Protein abundance in mouse NIH 3T3 fibroblasts grown in 1% fetal calf serum (rows 1–283 of 5664)

NIH 3T3 is a spontaneously immortalized mouse embryonic fibroblast line. Here the cells were kept for 48 h in medium with only 1% fetal calf serum. This low serum level slows proliferation and leaves fewer cells in the G2/M phase of the cell cycle. Whole-cell lysates were digested with trypsin and measured by label-free mass spectrometry.

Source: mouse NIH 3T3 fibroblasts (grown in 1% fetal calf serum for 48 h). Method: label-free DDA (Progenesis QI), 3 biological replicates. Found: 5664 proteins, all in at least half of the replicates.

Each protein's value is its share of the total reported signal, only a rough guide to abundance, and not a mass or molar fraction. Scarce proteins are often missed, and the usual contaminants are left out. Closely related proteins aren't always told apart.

symbol	description	amount (%)
Actg1	Actin, cytoplasmic 2	4
Actb	Actin, cytoplasmic 1	4
Acta2	Actin, aortic smooth muscle	2.7
H2aj	Histone H2A.J	2.6
H2ac4	Histone H2A type 1-B	2.6
Hist2h2aa1	Histone H2A type 2-A	2.6
H2ac20	Histone H2A type 2-C	2.6
H2bc14	Histone H2B type 1-M	2.4
H2bc18	Histone H2B type 2-B	2.4
H2bc12	Histone H2B type 1-K	2.4
Vim	Vimentin	2
H2bc21	Histone H2B type 2-E	1.7
Ppia	Peptidyl-prolyl cis-trans isomerase A	1.1
Flna	Filamin-A	0.79
H2ax	Histone H2AX	0.76
Lgals1	Galectin-1	0.74
Myh9	Myosin-9	0.73
Gapdh	Glyceraldehyde-3-phosphate dehydrogenase	0.7
Lmna	Prelamin-A/C	0.66
H2az1	Histone H2A.Z	0.65
H4c1	Histone H4	0.62
Eef1a1	Elongation factor 1-alpha 1	0.59
Hspa8	Heat shock cognate 71 kDa protein	0.56
H1-2	Histone H1.2	0.52
H3c2	Histone H3.2	0.51
H3c1	Histone H3.1	0.51
H3-3a	Histone H3.3	0.51
H1-3	Histone H1.3	0.48
Hspa5	Endoplasmic reticulum chaperone BiP	0.48
Tubb5	Tubulin beta-5 chain	0.46
Hsp90ab1	Heat shock protein HSP 90-beta	0.45
Fn1	Fibronectin	0.45
H1-4	Histone H1.4	0.45
Plec	Plectin	0.44
H2ac21	Histone H2A type 2-B	0.42
Crabp1	Cellular retinoic acid-binding protein 1	0.39
Npm1	Nucleophosmin	0.37
Lims2	LIM and senescent cell antigen-like-containing domain protein 2	0.32
Hspa9	Stress-70 protein, mitochondrial	0.32
Tuba1b	Tubulin alpha-1B chain	0.31
Rps27a	Ubiquitin-ribosomal protein eS31 fusion protein	0.31
Tuba1a	Tubulin alpha-1A chain	0.3
Eno1	Alpha-enolase	0.3
Eef2	Elongation factor 2	0.3
Tubb4b	Tubulin beta-4B chain	0.3
Tubb2a	Tubulin beta-2A chain	0.3
Tubb2b	Tubulin beta-2B chain	0.3
Uba52	Ubiquitin-ribosomal protein eL40 fusion protein	0.29
Tubb3	Tubulin beta-3 chain	0.28
Clip1	CAP-Gly domain-containing linker protein 1	0.27
Tuba1c	Tubulin alpha-1C chain	0.27
Hnrnpa2b1	Heterogeneous nuclear ribonucleoproteins A2/B1	0.27
Pkm	Pyruvate kinase PKM	0.27
Flnc	Filamin-C	0.26
Abcf3	ATP-binding cassette sub-family F member 3	0.26
Tubb4a	Tubulin beta-4A chain	0.26
Hsp90aa1	Heat shock protein HSP 90-alpha	0.25
Hmgb1	High mobility group protein B1	0.25
Hsp90b1	Endoplasmin	0.25
Aldoa	Fructose-bisphosphate aldolase A	0.24
Flnb	Filamin-B	0.24
Gapdhs	Glyceraldehyde-3-phosphate dehydrogenase, testis-specific	0.24
Pdia3	Protein disulfide-isomerase A3	0.24
Rplp2	Large ribosomal subunit protein P2	0.24
Pgk1	Phosphoglycerate kinase 1	0.23
Col1a1	Collagen alpha-1(I) chain	0.22
H1-5	Histone H1.5	0.2
Atp5f1b	ATP synthase F(1) complex catalytic subunit beta, mitochondrial	0.2
Rpl4	Large ribosomal subunit protein uL4	0.19
H1-6	Histone H1t	0.19
Marcks	Myristoylated alanine-rich C-kinase substrate	0.19
Twnk	Twinkle mtDNA helicase	0.19
Msn	Moesin	0.18
Pgam1	Phosphoglycerate mutase 1	0.18
Ybx1	Y-box-binding protein 1	0.18
Ncl	Nucleolin	0.18
Actn4	Alpha-actinin-4	0.17
Calr	Calreticulin	0.17
Hspa2	Heat shock-related 70 kDa protein 2	0.16
Arhgdia	Rho GDP-dissociation inhibitor 1	0.16
Hnrnpu	Heterogeneous nuclear ribonucleoprotein U	0.16
Hnrnpa1	Heterogeneous nuclear ribonucleoprotein A1	0.16
Hnrnpk	Heterogeneous nuclear ribonucleoprotein K	0.15
Col3a1	Collagen alpha-1(III) chain	0.15
Tuba4a	Tubulin alpha-4A chain	0.15
Hnrnpm	Heterogeneous nuclear ribonucleoprotein M	0.15
Tmpo	Lamina-associated polypeptide 2, isoforms alpha/zeta	0.15
Vcp	Transitional endoplasmic reticulum ATPase	0.14
Tpi1	Triosephosphate isomerase	0.14
Actn1	Alpha-actinin-1	0.14
Gsn	Gelsolin	0.14
Myh10	Myosin-10	0.14
Calu	Calumenin	0.14
Rps3a	Small ribosomal subunit protein eS1	0.13
Rpl6	Large ribosomal subunit protein eL6	0.13
Zyx	Zyxin	0.13
Anxa2	Annexin A2	0.13
Col1a2	Collagen alpha-2(I) chain	0.13
Rpl13	Large ribosomal subunit protein eL13	0.12
Hspd1	60 kDa heat shock protein, mitochondrial	0.12
Serpinh1	Serpin H1	0.12
Ckap4	Cytoskeleton-associated protein 4	0.12
Ttn	Titin	0.12
Mdh2	Malate dehydrogenase, mitochondrial	0.11
Atp5f1a	ATP synthase F(1) complex subunit alpha, mitochondrial	0.11
Stip1	Stress-induced-phosphoprotein 1	0.11
Hmgb2	High mobility group protein B2	0.11
P4hb	Protein disulfide-isomerase	0.11
Prdx1	Peroxiredoxin-1	0.11
Vcl	Vinculin	0.11
Rps8	Small ribosomal subunit protein eS8	0.11
Myh11	Myosin-11	0.11
Sfpq	Splicing factor, proline- and glutamine-rich	0.11
Cep290	Centrosomal protein of 290 kDa	0.11
Rpl7a	Large ribosomal subunit protein eL8	0.11
Lrpprc	Leucine-rich PPR motif-containing protein, mitochondrial	0.11
Sod1	Superoxide dismutase [Cu-Zn]	0.11
Eef1g	Elongation factor 1-gamma	0.11
Rtn4	Reticulon-4	0.1
Sptan1	Spectrin alpha chain, non-erythrocytic 1	0.1
Actr8	Actin-related protein 8	0.1
Sptbn1	Spectrin beta chain, non-erythrocytic 1	0.1
Tmsb10	Thymosin beta-10	0.1
Serbp1	SERPINE1 mRNA-binding protein 1	0.1
Acsf2	Medium-chain acyl-CoA ligase ACSF2, mitochondrial	0.1
Tln1	Talin-1	0.1
Rpl7l1	Large ribosomal subunit protein uL30-like 1	0.1
Atp6v1e1	V-type proton ATPase subunit E 1	0.099
Tpm1	Tropomyosin alpha-1 chain	0.098
Rpl5	Large ribosomal subunit protein uL18	0.097
Des	Desmin	0.097
Rps14	Small ribosomal subunit protein uS11	0.095
H1-1	Histone H1.1	0.094
Rps3	Small ribosomal subunit protein uS3	0.094
Hdgf	Hepatoma-derived growth factor	0.094
Ywhaz	14-3-3 protein zeta/delta	0.093
Rpl8	Large ribosomal subunit protein uL2	0.092
Hspa4	Heat shock 70 kDa protein 4	0.092
Eif5a	Eukaryotic translation initiation factor 5A-1	0.089
Fasn	Fatty acid synthase	0.089
Tubb6	Tubulin beta-6 chain	0.089
Tpm4	Tropomyosin alpha-4 chain	0.089
Map4	Microtubule-associated protein 4	0.088
Hspa1a	Heat shock 70 kDa protein 1A	0.088
Prph	Peripherin	0.087
Khsrp	Far upstream element-binding protein 2	0.087
Pdia4	Protein disulfide-isomerase A4	0.087
Pcbp1	Poly(rC)-binding protein 1	0.087
Hspe1	10 kDa heat shock protein, mitochondrial	0.086
Nedd4	E3 ubiquitin-protein ligase NEDD4	0.085
Rpl7	Large ribosomal subunit protein uL30	0.085
Pebp1	Phosphatidylethanolamine-binding protein 1	0.084
Pabpc1	Polyadenylate-binding protein 1	0.084
Canx	Calnexin	0.083
Psmb6	Proteasome subunit beta type-6	0.082
Rpl17	Large ribosomal subunit protein uL22	0.082
Ldha	L-lactate dehydrogenase A chain	0.081
Rpl27	Large ribosomal subunit protein eL27	0.081
Rpl23a	Large ribosomal subunit protein uL23	0.08
Ppp1r12b	Protein phosphatase 1 regulatory subunit 12B	0.08
Aco2	Aconitate hydratase, mitochondrial	0.079
Hspa1l	Heat shock 70 kDa protein 1-like	0.079
Cfl1	Cofilin-1	0.079
Uba1	Ubiquitin-like modifier-activating enzyme 1	0.078
Rps6	Small ribosomal subunit protein eS6	0.077
Basp1	Brain acid soluble protein 1	0.077
Rrbp1	Ribosome-binding protein 1	0.076
Rps4x	Small ribosomal subunit protein eS4	0.075
Phgdh	D-3-phosphoglycerate dehydrogenase	0.075
Rps19	Small ribosomal subunit protein eS19	0.074
Rpl3	Large ribosomal subunit protein uL3	0.074
Calm1	Calmodulin-1	0.073
Cavin1	Caveolae-associated protein 1	0.073
Map1b	Microtubule-associated protein 1B	0.072
Tpm2	Tropomyosin beta chain	0.072
Hnrnpf	Heterogeneous nuclear ribonucleoprotein F	0.072
Mif	Macrophage migration inhibitory factor	0.072
Rps11	Small ribosomal subunit protein uS17	0.071
Eef1d	Elongation factor 1-delta	0.071
Hnrnpab	Heterogeneous nuclear ribonucleoprotein A/B	0.071
Hnrnpa3	Heterogeneous nuclear ribonucleoprotein A3	0.071
Kdm4c	Lysine-specific demethylase 4C	0.07
Rpl18	Large ribosomal subunit protein eL18	0.07
Ddx5	Probable ATP-dependent RNA helicase DDX5	0.069
Nono	Non-POU domain-containing octamer-binding protein	0.069
Tkt	Transketolase	0.068
S100a4	Protein S100-A4	0.067
Lgals3	Galectin-3	0.067
Dpysl2	Dihydropyrimidinase-related protein 2	0.067
Trim28	Transcription intermediary factor 1-beta	0.067
Fabp5	Fatty acid-binding protein 5	0.067
Snd1	Staphylococcal nuclease domain-containing protein 1	0.066
Pgk2	Phosphoglycerate kinase 2	0.066
Cap1	Adenylyl cyclase-associated protein 1	0.066
Ran	GTP-binding nuclear protein Ran	0.065
Tpm3	Tropomyosin alpha-3 chain	0.065
Rasl2-9	GTP-binding nuclear protein Ran, testis-specific isoform	0.065
Mybbp1a	Myb-binding protein 1A	0.065
Rars1	Arginine--tRNA ligase, cytoplasmic	0.065
Srrm2	Serine/arginine repetitive matrix protein 2	0.065
Polrmt	DNA-directed RNA polymerase, mitochondrial	0.064
Hnrnph1	Heterogeneous nuclear ribonucleoprotein H	0.064
Rpl23	Large ribosomal subunit protein uL14	0.064
Hnrnpl	Heterogeneous nuclear ribonucleoprotein L	0.064
Pcbp2	Poly(rC)-binding protein 2	0.064
Rpl10	Large ribosomal subunit protein uL16	0.064
Rpl12	Large ribosomal subunit protein uL11	0.063
Eno2	Gamma-enolase	0.063
Rps25	Small ribosomal subunit protein eS25	0.062
Rpl26	Large ribosomal subunit protein uL24	0.062
Rpsa	Small ribosomal subunit protein uS2	0.062
Rps20	Small ribosomal subunit protein uS10	0.061
Tagln2	Transgelin-2	0.061
Rps18	Small ribosomal subunit protein uS13	0.06
Myh14	Myosin-14	0.06
Cnn3	Calponin-3	0.059
Nme2	Nucleoside diphosphate kinase B	0.059
Pdia6	Protein disulfide-isomerase A6	0.058
Rpl24	Large ribosomal subunit protein eL24	0.058
Myl6	Myosin light polypeptide 6	0.058
Gsdma2	Gasdermin-A2	0.058
Rpl15	Large ribosomal subunit protein eL15	0.058
Rpl31	Large ribosomal subunit protein eL31	0.056
Rdx	Radixin	0.056
Acly	ATP-citrate synthase	0.056
Macf1	Microtubule-actin cross-linking factor 1, isoforms 1/2/3/4	0.056
Srsf1	Serine/arginine-rich splicing factor 1	0.056
Kif5c	Kinesin heavy chain isoform 5C	0.055
Rps17	Small ribosomal subunit protein eS17	0.055
Hmga1	High mobility group protein HMG-I/HMG-Y	0.055
Rps7	Small ribosomal subunit protein eS7	0.055
Myo1d	Unconventional myosin-Id	0.055
Shmt2	Serine hydroxymethyltransferase, mitochondrial	0.054
Dync1h1	Cytoplasmic dynein 1 heavy chain 1	0.054
Rpl19	Large ribosomal subunit protein eL19	0.054
Cct3	T-complex protein 1 subunit gamma	0.053
Hyou1	Hypoxia up-regulated protein 1	0.053
Ranbp1	Ran-specific GTPase-activating protein	0.053
Rps2	Small ribosomal subunit protein uS5	0.053
Rpl14	Large ribosomal subunit protein eL14	0.052
Tmsb4x	Thymosin beta-4	0.052
Hnrnph2	Heterogeneous nuclear ribonucleoprotein H2	0.051
Lmnb1	Lamin-B1	0.051
Pcbp3	Poly(rC)-binding protein 3	0.05
Cttn	Src substrate cortactin	0.05
Anxa1	Annexin A1	0.05
G3bp1	Ras GTPase-activating protein-binding protein 1	0.05
Ywhag	14-3-3 protein gamma	0.049
Lpp	Lipoma-preferred partner homolog	0.049
Eif3a	Eukaryotic translation initiation factor 3 subunit A	0.048
Eprs1	Bifunctional glutamate/proline--tRNA ligase	0.048
Rpl21	Large ribosomal subunit protein eL21	0.048
Rpl27a	Large ribosomal subunit protein uL15	0.047
Gpi	Glucose-6-phosphate isomerase	0.047
Rps13	Small ribosomal subunit protein uS15	0.047
Mtap	S-methyl-5'-thioadenosine phosphorylase	0.047
Acat2	Acetyl-CoA acetyltransferase, cytosolic	0.047
Hint1	Adenosine 5'-monophosphoramidase HINT1	0.046
Cnn2	Calponin-2	0.046
Rpl28	Large ribosomal subunit protein eL28	0.046
Rps15	Small ribosomal subunit protein uS19	0.046
Eif4g1	Eukaryotic translation initiation factor 4 gamma 1	0.045
Capg	Macrophage-capping protein	0.045
Pa2g4	Proliferation-associated protein 2G4	0.045
Hnrnpc	Heterogeneous nuclear ribonucleoproteins C1/C2	0.045
Myof	Myoferlin	0.045
Rps16	Small ribosomal subunit protein uS9	0.045
Fus	RNA-binding protein FUS	0.045
Srsf2	Serine/arginine-rich splicing factor 2	0.044
Stk38	Serine/threonine-protein kinase 38	0.044
Msl3	MSL complex subunit 3	0.044
Aars1	Alanine--tRNA ligase, cytoplasmic	0.044
Ybx3	Y-box-binding protein 3	0.044
Pdlim5	PDZ and LIM domain protein 5	0.044
Anxa5	Annexin A5	0.044
Iqgap1	Ras GTPase-activating-like protein IQGAP1	0.044
Rbm3	RNA-binding protein 3	0.044
Stk38l	Serine/threonine-protein kinase 38-like	0.044
Nme1	Nucleoside diphosphate kinase A	0.044
Ywhaq	14-3-3 protein theta	0.043
Cct8	T-complex protein 1 subunit theta	0.043
Rps21	Small ribosomal subunit protein eS21	0.043
Ddx17	Probable ATP-dependent RNA helicase DDX17	0.043

Actins, core histones and vimentin lead the list. Other cytoskeletal and adhesion proteins such as filamin A, myosin-9, plectin, galectin-1 and fibronectin follow, as expected for cultured fibroblasts. Smooth-muscle actin shares most of its peptides with the cytoplasmic actins, so its value cannot be told apart from them.